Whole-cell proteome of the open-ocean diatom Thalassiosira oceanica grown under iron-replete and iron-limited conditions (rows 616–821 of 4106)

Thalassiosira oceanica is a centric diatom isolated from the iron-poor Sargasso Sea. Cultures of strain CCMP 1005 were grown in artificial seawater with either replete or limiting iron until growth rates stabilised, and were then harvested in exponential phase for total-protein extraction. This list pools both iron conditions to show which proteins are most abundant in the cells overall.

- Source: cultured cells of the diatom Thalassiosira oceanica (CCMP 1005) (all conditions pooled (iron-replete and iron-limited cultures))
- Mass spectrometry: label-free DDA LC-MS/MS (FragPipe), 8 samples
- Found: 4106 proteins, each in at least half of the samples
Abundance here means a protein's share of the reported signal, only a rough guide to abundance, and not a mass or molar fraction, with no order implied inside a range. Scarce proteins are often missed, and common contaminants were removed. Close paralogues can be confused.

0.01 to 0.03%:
- rpl1 – 50S ribosomal protein L1, chloroplastic
- rpl14 – 50S ribosomal protein L14, chloroplastic
- rpl16 – 50S ribosomal protein L16, chloroplastic
- rpl21 – 50S ribosomal protein L21, chloroplastic
- rpl22 – 50S ribosomal protein L22, chloroplastic
- rps13 – 30S ribosomal protein S13, chloroplastic
- rps3 – 30S ribosomal protein S3, chloroplastic
- rps4 – 30S ribosomal protein S4, chloroplastic
- rps5 – 30S ribosomal protein S5, chloroplastic
- THAOC_00270 – Signal peptidase complex subunit 2
- THAOC_01003 – Uncharacterized protein
- THAOC_01087 – MGS-like domain-containing protein
- THAOC_01189 – RxLR effector protein
- THAOC_01625 – Uncharacterized protein
- THAOC_02205 – UVR domain-containing protein
- THAOC_02296 – Uncharacterized protein
- THAOC_02444 – WW domain-containing protein
- THAOC_02488 – Uncharacterized protein
- THAOC_02493 – WW domain-containing protein
- THAOC_02607 – beta-N-acetylhexosaminidase
- THAOC_02615 – MsrB domain-containing protein
- THAOC_02625 – ADP-ribosylation factor-like protein 1
- THAOC_02906 – proton-translocating NAD(P)(+) transhydrogenase
- THAOC_02924 – GOLD domain-containing protein
- THAOC_02929 – 3-isopropylmalate dehydrogenase
- THAOC_02952 – Glutaredoxin domain-containing protein
- THAOC_03282 – V-type proton ATPase subunit
- THAOC_03343 – magnesium chelatase
- THAOC_03500 – Lipoyl-binding domain-containing protein
- THAOC_03559 – Homoserine dehydrogenase
- THAOC_03655 – 50S ribosomal protein L17
- THAOC_03686 – Uncharacterized protein
- THAOC_03860 – Prohibitin
- THAOC_03970 – 40S ribosomal protein S27
- THAOC_04038 – Endo/exonuclease/phosphatase domain-containing protein
- THAOC_04081 – dolichyl-diphosphooligosaccharide--protein glycotransferase
- THAOC_04269 – Peptidase M16C associated domain-containing protein
- THAOC_04479 – Uncharacterized protein
- THAOC_04584 – Uncharacterized protein
- THAOC_04607 – Cytochrome b5 heme-binding domain-containing protein
- THAOC_04661 – Eukaryotic translation initiation factor 3 subunit F
- THAOC_04816 – Dihydroorotate dehydrogenase domain-containing protein
- THAOC_04852 – Uncharacterized protein
- THAOC_04973 – THF_DHG_CYH_C domain-containing protein
- THAOC_04983 – MgtE domain-containing protein
- THAOC_05069 – Gfo/Idh/MocA-like oxidoreductase N-terminal domain-containing protein
- THAOC_05091 – Amino acid transporter transmembrane domain-containing protein
- THAOC_05193 – Uncharacterized protein
- THAOC_05212 – Lipase_3 domain-containing protein
- THAOC_05388 – PH domain-containing protein
- THAOC_05605 – Gamma-soluble NSF attachment protein
- THAOC_05931 – Tryptophan synthase beta chain-like PALP domain-containing protein
- THAOC_05982 – Ribosomal protein L14e domain-containing protein
- THAOC_06092 – Phosphomannomutase
- THAOC_06150 – Serine hydroxymethyltransferase-like domain-containing protein
- THAOC_06322 – ABC transporter domain-containing protein
- THAOC_06585 – coproporphyrinogen oxidase
- THAOC_07228 – RmlD-like substrate binding domain-containing protein
- THAOC_08053 – Uncharacterized protein
- THAOC_08081 – Actin
- THAOC_08200 – Pyruvate dehydrogenase E1 component subunit beta
- THAOC_08505 – 2-oxoacid dehydrogenase acyltransferase catalytic domain-containing protein
- THAOC_09164 – 6,7-dimethyl-8-ribityllumazine synthase
- THAOC_09221 – UDP-N-acetylglucosamine pyrophosphorylase
- THAOC_09491 – ADF-H domain-containing protein
- THAOC_09516 – Proteasome subunit beta
- THAOC_09701 – Uncharacterized protein
- THAOC_10188 – Uncharacterized protein
- THAOC_10346 – Uncharacterized protein
- THAOC_10549 – Ribosomal_L10 domain-containing protein
- THAOC_10587 – Adenylosuccinate lyase
- THAOC_11134 – EF-hand domain-containing protein
- THAOC_11241 – Eukaryotic translation initiation factor 3 subunit C
- THAOC_11389 – Plastid lipid-associated protein/fibrillin conserved domain-containing protein
- THAOC_11662 – V-type proton ATPase subunit D
- THAOC_12275 – Peptidase_S49 domain-containing protein
- THAOC_12421 – ribose-5-phosphate isomerase
- THAOC_12455 – PAS domain-containing protein
- THAOC_12547 – RxLR effector protein
- THAOC_12605 – Small nuclear ribonucleoprotein Sm D2
- THAOC_12640 – Uncharacterized protein
- THAOC_12700 – Uncharacterized protein
- THAOC_12811 – CHCH domain-containing protein
- THAOC_13079 – Tryptophan synthase
- THAOC_13228 – Coatomer subunit gamma
- THAOC_13288 – Glutamine amidotransferase type-2 domain-containing protein
- THAOC_13447 – Nucleoside diphosphate kinase
- THAOC_13549 – DUF7495 domain-containing protein
- THAOC_13715 – Uncharacterized protein
- THAOC_13865 – Thioredoxin domain-containing protein
- THAOC_14152 – CRAL-TRIO domain-containing protein
- THAOC_14227 – 40S ribosomal protein S21
- THAOC_14495 – ATP-dependent Clp protease proteolytic subunit
- THAOC_14682 – Apyrase
- THAOC_14944 – Chitin-binding type-2 domain-containing protein
- THAOC_15156 – Divinyl chlorophyllide a 8-vinyl-reductase, chloroplastic
- THAOC_15703 – Uncharacterized protein
- THAOC_15720 – SGNH_hydro domain-containing protein
- THAOC_16004 – Glycos_transf_1 domain-containing protein
- THAOC_16071 – KOW domain-containing protein
- THAOC_16154 – Tr-type G domain-containing protein
- THAOC_16183 – Coatomer subunit beta
- THAOC_16253 – t-SNARE coiled-coil homology domain-containing protein
- THAOC_16287 – Uncharacterized protein
- THAOC_16454 – VWFA domain-containing protein
- THAOC_16609 – PdxS/SNZ N-terminal domain-containing protein
- THAOC_16984 – ATP-dependent Clp protease proteolytic subunit
- THAOC_16989 – Bacterial Pleckstrin homology domain-containing protein
- THAOC_17146 – CRAL-TRIO domain-containing protein
- THAOC_17249 – Uncharacterized protein
- THAOC_17268 – Metallophos domain-containing protein
- THAOC_18301 – Alpha-carbonic anhydrase domain-containing protein
- THAOC_18390 – Phenylalanyl-tRNA synthetase
- THAOC_18488 – Dynactin subunit 6
- THAOC_18682 – peptidylprolyl isomerase
- THAOC_18692 – Uncharacterized protein
- THAOC_18723 – AP2/ERF domain-containing protein
- THAOC_18836 – Uncharacterized protein
- THAOC_18840 – Elongation of fatty acids protein
- THAOC_19182 – Ion_trans domain-containing protein
- THAOC_19273 – Proteasome subunit beta
- THAOC_19753 – Eukaryotic translation initiation factor 3 subunit H
- THAOC_19934 – Dihydrolipoyl dehydrogenase
- THAOC_20438 – EF-hand domain-containing protein
- THAOC_20545 – Aconitase domain-containing protein
- THAOC_20734 – EF-hand domain-containing protein
- THAOC_20890 – Orn/DAP/Arg decarboxylase 2 N-terminal domain-containing protein
- THAOC_21095 – Triosephosphate isomerase
- THAOC_21263 – ATPase V1 complex subunit H C-terminal domain-containing protein
- THAOC_21366 – Eukaryotic translation initiation factor 3 subunit B
- THAOC_21536 – CS domain-containing protein
- THAOC_21902 – Phosphoglycerate mutase
- THAOC_21918 – Uncharacterized protein
- THAOC_21945 – Pyruvate carboxyltransferase domain-containing protein
- THAOC_22672 – Amino_oxidase domain-containing protein
- THAOC_22761 – Uncharacterized protein
- THAOC_23352 – FAD-binding domain-containing protein
- THAOC_23460 – Uncharacterized protein
- THAOC_23660 – ShKT domain-containing protein
- THAOC_23743 – Glutaredoxin domain-containing protein
- THAOC_24272 – SET domain-containing protein
- THAOC_24706 – FAD-binding PCMH-type domain-containing protein
- THAOC_24909 – Ubiquitin-like domain-containing protein
- THAOC_26162 – Protein kinase domain-containing protein
- THAOC_26716 – Phytase-like domain-containing protein
- THAOC_27610 – HIT domain-containing protein
- THAOC_27987 – Sodium/calcium exchanger membrane region domain-containing protein
- THAOC_28183 – Uncharacterized protein
- THAOC_28255 – Mitochondrial inner membrane protease subunit
- THAOC_28713 – NAD(P)-binding protein
- THAOC_28739 – Uncharacterized protein
- THAOC_29432 – Carbonic anhydrase
- THAOC_30900 – Iron-sulfur cluster biosynthesis family protein
- THAOC_30994 – Kringle domain-containing protein
- THAOC_31011 – glutamate--tRNA ligase
- THAOC_31090 – TOG domain-containing protein
- THAOC_31201 – Chlorophyll synthase
- THAOC_31284 – Uncharacterized protein
- THAOC_31358 – DOMON domain-containing protein
- THAOC_31402 – DUF4139 domain-containing protein
- THAOC_31922 – Tr-type G domain-containing protein
- THAOC_31935 – Uncharacterized protein
- THAOC_31979 – SET domain-containing protein
- THAOC_32299 – Plectin/S10 N-terminal domain-containing protein
- THAOC_32341 – Mitochondrial carrier protein
- THAOC_32400 – RRM domain-containing protein
- THAOC_32880 – 40S ribosomal protein S24
- THAOC_32916 – Uncharacterized protein
- THAOC_33026 – V-type proton ATPase subunit F
- THAOC_33075 – 40S ribosomal protein S26
- THAOC_33329 – CBS domain-containing protein
- THAOC_33459 – Protoporphyrinogen oxidase
- THAOC_33778 – Uncharacterized protein
- THAOC_33857 – Uncharacterized protein
- THAOC_33875 – WW domain-containing protein
- THAOC_34165 – Uncharacterized protein
- THAOC_34166 – Spondin domain-containing protein
- THAOC_34203 – Cathepsin propeptide inhibitor domain-containing protein
- THAOC_34227 – Kazal-like domain-containing protein
- THAOC_34337 – Glycosyl transferase family 28 C-terminal domain-containing protein
- THAOC_34412 – DUF304 domain-containing protein
- THAOC_34435 – MSP domain-containing protein
- THAOC_34490 – DOMON domain-containing protein
- THAOC_34764 – EF-hand domain-containing protein
- THAOC_34880 – Pre-mRNA-splicing factor SPF27
- THAOC_34960 – Mitochondrial carrier
- THAOC_35090 – WSC domain-containing protein
- THAOC_35091 – UVR domain-containing protein
- THAOC_35093 – Thioredoxin domain-containing protein
- THAOC_35120 – ADP,ATP carrier protein
- THAOC_35499 – C2 domain-containing protein
- THAOC_35625 – TauD/TfdA-like domain-containing protein
- THAOC_35826 – Triosephosphate isomerase
- THAOC_35834 – Uncharacterized protein
- THAOC_35937 – GUN4-like domain-containing protein
- THAOC_36287 – eIF3a PCI domain-containing protein
- THAOC_36410 – Uncharacterized protein
- THAOC_36440 – Amine oxidase domain-containing protein
- THAOC_36605 – PBP domain-containing protein
- THAOC_36608 – adenylyl-sulfate kinase
- THAOC_37016 – EIF3d
- THAOC_37432 – START domain-containing protein
- THAOC_37468 – DUF3458_C domain-containing protein
- THAOC_37469 – Peptidase_M1 domain-containing protein
- THAOC_37540 – Uncharacterized protein
- ycf4 – Photosystem I assembly protein Ycf4